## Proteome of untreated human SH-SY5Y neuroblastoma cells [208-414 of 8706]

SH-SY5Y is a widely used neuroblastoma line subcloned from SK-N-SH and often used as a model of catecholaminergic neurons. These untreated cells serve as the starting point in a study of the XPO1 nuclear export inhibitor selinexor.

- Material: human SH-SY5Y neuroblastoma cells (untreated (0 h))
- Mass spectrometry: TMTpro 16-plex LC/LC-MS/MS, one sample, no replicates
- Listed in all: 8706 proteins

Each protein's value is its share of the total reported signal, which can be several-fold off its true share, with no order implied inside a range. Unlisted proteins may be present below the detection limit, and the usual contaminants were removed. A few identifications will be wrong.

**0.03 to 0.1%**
- ACAA2 – 3-ketoacyl-CoA thiolase, mitochondrial
- ACAT2 – Acetyl-CoA acetyltransferase, cytosolic
- ACLY – ATP-citrate (pro-S-)-lyase
- ACP1 – Low molecular weight phosphotyrosine protein phosphatase
- AHCY – Adenosylhomocysteinase
- ALDH1A2 – Retinal dehydrogenase 2
- ALDH1B1 – Aldehyde dehydrogenase X, mitochondrial
- ANXA6 – Annexin A6
- ATP5F1B – ATP synthase F(1) complex subunit beta, mitochondrial
- ATP5IF1 – ATPase inhibitor, mitochondrial
- ATP5PD – ATP synthase peripheral stalk subunit d, mitochondrial
- ATP5PO – ATP synthase peripheral stalk subunit OSCP, mitochondrial
- B4DFH6 – cDNA FLJ52536, highly similar to Tubulin beta-4 chain
- B4DIJ6 – cDNA FLJ54033, highly similar to Spliceosome RNA helicase Bat1
- B4DKP9 – cDNA FLJ58012, moderately similar to Eukaryotic initiation factor 4A-I
- B4DMD1 – cDNA FLJ53360, highly similar to Heterogeneous nuclear ribonucleoprotein R
- B4DMJ5 – cDNA FLJ53012, highly similar to Tubulin beta-7 chain
- B4DTB1 – cDNA FLJ52936, weakly similar to Tropomyosin alpha-4 chain
- B4DX78 – RNA helicase
- BAZ1B – Tyrosine-protein kinase BAZ1B
- BCLAF1 – Bcl-2-associated transcription factor 1
- BSG – Basigin
- CACYBP – Calcyclin-binding protein
- CAP1 – Adenylyl cyclase-associated protein 1
- CAPZB – F-actin-capping protein subunit beta
- CCAR2 – Cell cycle and apoptosis regulator protein 2
- CCT2 – T-complex protein 1 subunit beta
- CCT3 – T-complex protein 1 subunit gamma
- CCT4 – T-complex protein 1 subunit delta
- CCT5 – T-complex protein 1 subunit epsilon
- CIAPIN1 – Anamorsin
- CISD2 – CDGSH iron-sulfur domain-containing protein 2
- CLTC – Clathrin heavy chain 1
- COX5B – Cytochrome c oxidase subunit 5B, mitochondrial
- COX6B1 – Cytochrome c oxidase subunit 6B1
- DARS1 – Aspartate--tRNA ligase, cytoplasmic
- DDB1 – DNA damage-binding protein 1
- DDX18 – ATP-dependent RNA helicase DDX18
- DPYSL2 – Dihydropyrimidinase-related protein 2
- DYNC1H1 – Cytoplasmic dynein 1 heavy chain 1
- EFTUD2 – 116 kDa U5 small nuclear ribonucleoprotein component
- EIF3I – Eukaryotic translation initiation factor 3 subunit I
- EIF4A1 – Eukaryotic initiation factor 4A-I
- EIF4A2 – Eukaryotic initiation factor 4A-II
- EIF4A3 – Eukaryotic initiation factor 4A-III
- ELAVL2 – ELAV-like protein 2
- ELAVL3 – ELAV-like protein 3
- ELAVL4 – ELAV-like protein 4
- EPRS1 – Bifunctional glutamate/proline--tRNA ligase
- ETFB – Electron transfer flavoprotein subunit beta
- EZR – Ezrin
- FEN1 – Flap endonuclease 1
- FLNA – Filamin-A
- FLNB – Filamin-B
- FUBP1 – Far upstream element-binding protein 1
- GANAB – Neutral alpha-glucosidase AB
- GDI2 – Rab GDP dissociation inhibitor beta
- GNAI1 – Guanine nucleotide-binding protein G(i) subunit alpha-1
- GNAI2 – Guanine nucleotide-binding protein G(i) subunit alpha-2
- GNAI3 – Guanine nucleotide-binding protein G(i) subunit alpha-3
- GNAS – Guanine nucleotide-binding protein G(s) subunit alpha isoforms short
- GNB4 – Guanine nucleotide-binding protein subunit beta-4
- GSTP1 – Glutathione S-transferase P
- H1-0 – Histone H1.0
- H7C0C1 – ATP synthase subunit O, mitochondrial
- HADH – Hydroxyacyl-coenzyme A dehydrogenase, mitochondrial
- HADHA – Trifunctional enzyme subunit alpha, mitochondrial
- hCG_2005638 – HCG2005638, isoform CRA_c
- HDAC2 – Histone deacetylase 2
- HDGF – Hepatoma-derived growth factor
- HINT1 – Adenosine 5'-monophosphoramidase HINT1
- HMGN2 – Non-histone chromosomal protein HMG-17
- HNRNPAB – Heterogeneous nuclear ribonucleoprotein A/B
- HNRNPD – Heterogeneous nuclear ribonucleoprotein D0
- HNRNPH2 – Heterogeneous nuclear ribonucleoprotein H2
- HNRNPL – Heterogeneous nuclear ribonucleoprotein L
- HNRNPR – Heterogeneous nuclear ribonucleoprotein R
- HSD17B10 – 3-hydroxyacyl-CoA dehydrogenase type-2
- HSP90AA2P – Heat shock protein HSP 90-alpha A2
- HSPA4 – Heat shock 70 kDa protein 4
- HSPE1-MOB4 – 10 kDa heat shock protein, mitochondrial
- HYOU1 – Hypoxia up-regulated protein 1
- I6TRR8 – SND1-BRAF fusion
- IARS1 – Isoleucine--tRNA ligase, cytoplasmic
- IDH2 – Isocitrate dehydrogenase [NADP], mitochondrial
- IMMT – MICOS complex subunit MIC60
- INA – Alpha-internexin
- KHDRBS2 – KH domain-containing, RNA-binding, signal transduction-associated protein 2
- KHSRP – Far upstream element-binding protein 2
- KIF5B – Kinesin-1 heavy chain
- KPNB1 – Importin subunit beta-1
- KTN1 – Kinectin
- LDHB – L-lactate dehydrogenase B chain
- MAP1B – Microtubule-associated protein 1B
- MCM3 – DNA replication licensing factor MCM3
- MCM4 – DNA replication licensing factor MCM4
- MCM5 – DNA replication licensing factor MCM5
- MCM7 – DNA replication licensing factor MCM7
- MTHFD1 – C-1-tetrahydrofolate synthase, cytoplasmic
- MYH10 – Myosin-10
- MYH9 – Myosin-9
- NAP1L1 – Nucleosome assembly protein 1-like 1
- NASP – Nuclear autoantigenic sperm protein
- NCAM1 – Neural cell adhesion molecule 1
- NOLC1 – Nucleolar and coiled-body phosphoprotein 1
- NPEPPS – Puromycin-sensitive aminopeptidase
- NUDC – Nuclear migration protein nudC
- NUMA1 – Nuclear mitotic apparatus protein 1
- NUP93 – Nuclear pore complex protein Nup93
- OLA1 – Obg-like ATPase 1
- PABPC1 – Polyadenylate-binding protein 1
- PABPC4 – Polyadenylate-binding protein 4
- PCBP1 – Poly(rC)-binding protein 1
- PDHA1 – Pyruvate dehydrogenase E1 component subunit alpha, somatic form, mitochondrial
- PDIA3 – Protein disulfide-isomerase A3
- PDIA4 – Protein disulfide-isomerase A4
- PDIA6 – Protein disulfide-isomerase A6
- PFDN5 – Prefoldin subunit 5
- POTEKP – Putative beta-actin-like protein 3
- PPP2R1A – Serine/threonine-protein phosphatase 2A 65 kDa regulatory subunit A alpha isoform
- PRDX5 – Peroxiredoxin-5, mitochondrial
- PRDX6 – Peroxiredoxin-6
- PRKCSH – Glucosidase 2 subunit beta
- PSAP – Prosaposin
- PSIP1 – PC4 and SFRS1-interacting protein
- PSMA2 – Proteasome subunit alpha type-2
- PSMA7 – Proteasome subunit alpha type-7
- PSMB6 – Proteasome subunit beta type-6
- PSMC2 – 26S proteasome regulatory subunit 7
- PSMC5 – 26S proteasome regulatory subunit 8
- PSPC1 – Paraspeckle component 1
- PTMA – Prothymosin alpha
- Q59GB4 – Dihydropyrimidinase-related protein 2
- Q86U75 – Dihydropyrimidinase-related protein 2
- RAB11A – Ras-related protein Rab-11A
- RAB11B – Ras-related protein Rab-11B
- RAB7A – Ras-related protein Rab-7a
- RAD23A – UV excision repair protein RAD23 homolog A
- RAD23B – UV excision repair protein RAD23 homolog B
- RAD50 – DNA repair protein RAD50
- RANBP1 – Ran-specific GTPase-activating protein
- RBBP4 – Histone-binding protein RBBP4
- RBM14 – RNA-binding protein 14
- RBMXL1 – RNA binding motif protein, X-linked-like-1
- RCC2 – Protein RCC2
- RDX – Radixin
- RPL11 – Large ribosomal subunit protein uL5
- RPL12 – Large ribosomal subunit protein uL11
- RPL13A – Large ribosomal subunit protein uL13
- RPL15 – Large ribosomal subunit protein eL15
- RPL23 – Large ribosomal subunit protein uL14
- RPL27 – Large ribosomal subunit protein eL27
- RPL28 – Large ribosomal subunit protein eL28
- RPL6 – Large ribosomal subunit protein eL6
- RPL7 – Large ribosomal subunit protein uL30
- RPN1 – Dolichyl-diphosphooligosaccharide--protein glycosyltransferase subunit 1
- RPS10 – Small ribosomal subunit protein eS10
- RPS11 – Small ribosomal subunit protein uS17
- RPS13 – Small ribosomal subunit protein uS15
- RPS18 – Small ribosomal subunit protein uS13
- RPS19 – Small ribosomal subunit protein eS19
- RPS2 – Small ribosomal subunit protein uS5
- RPS23 – Small ribosomal subunit protein uS12
- RPS26 – Small ribosomal subunit protein eS26
- RPS4X – Small ribosomal subunit protein eS4, X isoform
- RPS9 – Small ribosomal subunit protein uS4
- SEPTIN2 – Septin-2
- SEPTIN7 – Septin-7
- SF3B2 – Splicing factor 3B subunit 2
- SMARCA5 – SWI/SNF-related matrix-associated actin-dependent regulator of chromatin subfamily A member 5
- SMC1A – Structural maintenance of chromosomes protein 1A
- SNRNP200 – U5 small nuclear ribonucleoprotein 200 kDa helicase
- SNU13 – Ribonucloprotein
- SPTAN1 – Spectrin alpha chain, non-erythrocytic 1
- SPTBN1 – Spectrin beta chain, non-erythrocytic 1
- SRI – Sorcin
- SRSF2 – Serine/arginine-rich splicing factor 2
- SRSF3 – Serine/arginine-rich splicing factor 3
- SRSF7 – Serine/arginine-rich splicing factor 7
- SRSF8 – Serine/arginine-rich splicing factor 8
- SRSF9 – Serine/arginine-rich splicing factor 9
- SUPT16H – FACT complex subunit SPT16
- SYNCRIP – Heterogeneous nuclear ribonucleoprotein Q
- TAF15 – TATA-binding protein-associated factor 2N
- TCP1 – T-complex protein 1 subunit alpha
- TFRC – Transferrin receptor protein 1
- TKT – Transketolase
- TOP2B – DNA topoisomerase 2-beta
- TPM4 – Tropomyosin alpha-4 chain
- TRIM28 – Transcription intermediary factor 1-beta
- TUBAL3 – Tubulin alpha chain-like 3
- TUBB6 – Tubulin beta-6 chain
- U2AF2 – Splicing factor U2AF 65 kDa subunit
- U2SURP – U2 snRNP-associated SURP motif-containing protein
- UBA1 – Ubiquitin-like modifier-activating enzyme 1
- UBE2V2 – Ubiquitin-conjugating enzyme E2 variant 2
- UCHL1 – Ubiquitin carboxyl-terminal hydrolase isozyme L1
- V9HVW7 – Prothymosin alpha
- VARS1 – Valine--tRNA ligase
- VDAC1 – Non-selective voltage-gated ion channel VDAC1
- VDAC2 – Non-selective voltage-gated ion channel VDAC2
- VGF – Neurosecretory protein VGF
- XPNPEP1 – Xaa-Pro aminopeptidase 1
- XPNPEP3 – Xaa-Pro aminopeptidase 3
- YARS1 – Tyrosine--tRNA ligase, cytoplasmic
- YBX1 – Y-box-binding protein 1
- YBX2 – Y-box-binding protein 2